Title: Salmonella Typhimurium SL1344 proteome after 4 h with 0.25 mM indole versus DMSO mock

Salmonella Typhimurium was subcultured for 4 h in invasion-inducing high-salt LB with 0.25 mM indole or with DMSO only. Indole is made from tryptophan by gut bacteria and is known to suppress enterobacterial virulence. Salmonella invades intestinal epithelial cells through the SPI-1 type III secretion system, whose components are controlled by the regulator HilA.

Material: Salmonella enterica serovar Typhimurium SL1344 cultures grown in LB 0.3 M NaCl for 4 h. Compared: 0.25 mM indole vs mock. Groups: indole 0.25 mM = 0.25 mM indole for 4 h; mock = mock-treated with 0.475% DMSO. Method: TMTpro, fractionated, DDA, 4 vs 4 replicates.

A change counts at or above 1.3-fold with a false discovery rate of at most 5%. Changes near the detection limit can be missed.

Of 2446 proteins tested, 13 were higher and 38 lower in “indole 0.25 mM” than in “mock”.

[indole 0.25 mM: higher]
* citT (citrate carrier); 2.1×, q=0.0002
* fes (enterochelin esterase); 1.5×, q=0.005
* ybhS (hypothetical inner membrane protein); 1.5×, q=0.02
* yciG (conserved hypothetical protein); 1.5×, q=0.02
* ymdF (conserved hypothetical protein); 1.4×, q=0.01
* FQ312003.1_prot_CBW16892.1_793 (HlyD-family secretion protein); 1.4×, q=0.0003
* FQ312003.1_prot_CBW17538.1_1442 (conserved hypothetical protein); 1.4×, q=0.01
* citF (citrate lyase alpha chain); 1.4×, q=0.02
* FQ312003.1_prot_CBW18011.2_1916 (conserved hypothetical protein); 1.4×, q=0.02
* hdeB (hypothetical secreted protein); 1.3×, q=0.02
* cadA (lysine decarboxylase); 1.3×, q=0.03
* FQ312003.1_prot_CBW17564.1_1468 (hypothetical secreted hydrolase); 1.3×, q=0.005
* ybhF (hypothetical ABC transporter ATP-binding protein); 1.3×, q=0.004

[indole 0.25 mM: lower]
* siiC (hypothetical type-I secretion protein); 2.6×, q=0.0001
* sipB (pathogenicity island 1 Type III secretion system effector protein); 2.6×, q=0.001
* sipA (Cell invasion protein SipA); 2.5×, q=0.0002
* siiB (hypothetical integral membrane protein); 2.5×, q=0.003
* sctB1 (SPI-1 type 3 secretion system translocon protein SctB); 2.5×, q=0.0001
* sicA (type III secretion-associated chaperone); 2.5×, q=0.001
* spaO (surface presentation of antigens protein (associated with type III secretion and virulence)); 2.5×, q=0.0002
* FQ312003.1_prot_CBW17359.1_1260 (hypothetical outer membrane protein); 2.5×, q=0.0002
* sopD (Type III secretion system effector protein-involved in bacterial invasion, also promotes secretion or accumulation of fluid); 2.4×, q=0.0007
* sopB; 2.4×, q=0.0004
* prgH (type III secretion apparatus component); 2.3×, q=0.0003
* sopA (Type III secretion system effector protein SopA-required for invasion and bacterial escape from the SCV); 2.3×, q=0.0009
* invA (secretory apparatus of type III secretion system); 2.2×, q=0.0007
* invC (secretory apparatus ATP synthase (associated with virulence)); 2.1×, q=0.0002
* prgI (type III secretion system apparatus); 2.1×, q=0.0001
* sopE (Type III secretion system effector protein, invasion-associated secreted protein-by rearranging the actin cytoskeleton and disrupting tight junctions); 2.1×, q=0.007
* sipD (pathogenicity island 1 Type III secretion system apparatus-part of the Translocon); 2.1×, q=0.0002
* siiE (large repetitive protein); 2.1×, q=0.0002
* hilA (invasion protein regulator); 2×, q=0.0004
* invB (chaperone protein for type III secretion system effectors); 2×, q=0.0001
* sptP (Type III secretion system effector protein, Inhibits Cdc42 and Ra); 1.9×, q=0.01
* invG (type III secretion system secretory apparatus); 1.8×, q=0.001
* invH (SPI-1 type 3 secretion system pilotin); 1.8×, q=0.02
* invJ (surface presentation of antigens protein (associated with type III secretion and virulence)); 1.8×, q=0.0002
* slrP (Type III secretion system effector protein, leucine rich repeat-Acts as a ubiquitin ligase for thioredoxin. Also targets the ERdj3 chaperone of mammalian cells); 1.8×, q=0.0007
* sirC (Transcriptional regulator SirC); 1.7×, q=0.02
* pagC (outer membrane invasion protein (PagC)); 1.6×, q=0.008
* spaP (type III secretion system secretory apparatus); 1.6×, q=0.02
* prgK (type III secretion system apparatus); 1.6×, q=0.001
* FQ312003.1_prot_CBW19211.1_3119 (hypothetical protein); 1.5×, q=0.0002
* pduD (diol dehydratase medium subunit); 1.5×, q=0.003
* pduB (hypothetical propanediol utilization protein PduB); 1.5×, q=0.005
* dhaB (glycerol dehydratase large subunit); 1.5×, q=0.01
* nanA (N-acetylneuraminate lyase); 1.5×, q=0.003
* nanT (hypothetical sialic acid transporter); 1.4×, q=0.02
* FQ312003.1_prot_CBW17663.1_1567 (possible methyltransferase); 1.4×, q=0.001
* pduJ (propanediol utilization protein); 1.4×, q=0.02
* pipC (cell invasion protein); 1.4×, q=0.04

The decreases are almost all invasion functions, each about two-fold lower. They include SPI-1 needle and apparatus components (PrgH, PrgI, InvA, InvG, SpaO), translocon and effector proteins (SipA, SipB, SipD, SopA, SopB, SopE, SptP), HilA and the SPI-4 adhesin system (SiiB, SiiC, SiiE). Among the few increases, the citrate carrier CitT and citrate lyase subunit CitF point to a shift in citrate use.